Title: Arabidopsis thaliana At3g60660 (SKA complex subunit 1 homolog)

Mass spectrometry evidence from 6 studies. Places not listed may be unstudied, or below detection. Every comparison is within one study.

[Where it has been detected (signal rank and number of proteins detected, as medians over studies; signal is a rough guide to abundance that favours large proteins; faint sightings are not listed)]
• whole plant  no. 7000 of 10000 (1 study)

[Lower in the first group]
• Arabidopsis thaliana cell suspension cultures | light-grown vs dark-grown | quantified only in dark (n=4)

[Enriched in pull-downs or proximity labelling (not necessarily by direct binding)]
• streptavidin pull-downs of biotinylated proteins from Arabidopsis thaliana seedlings | Turbo-FMT pull-down vs Turbo-YFP pull-down | 2.8-fold (n=3)
• streptavidin pull-downs of biotinylated proteins from five-day-old Arabidopsis thaliana seedlings | TurboID-YFP-REM1.2 vs Col-0 without TurboID, both in 0.5 M sorbitol for 15 min | quantified only in REM1.2 sorbitol (n=3)
• streptavidin pull-downs of biotinylated proteins from Arabidopsis thaliana seedlings expressing TurboID | ERC1-TurboID pull-down vs TurboID alone | 5-fold (n=3)
• streptavidin pull-downs from 7-day-old Arabidopsis thaliana seedlings expressing TurboID-Venus-ROP6 vs streptavidin pull-downs from 7-day-old Arabidopsis thaliana seedlings expressing TurboID-YFP | TurboID-ROP6 pull-down vs TurboID-YFP alone, both mock-treated | quantified only in ROP6 mock (n=3)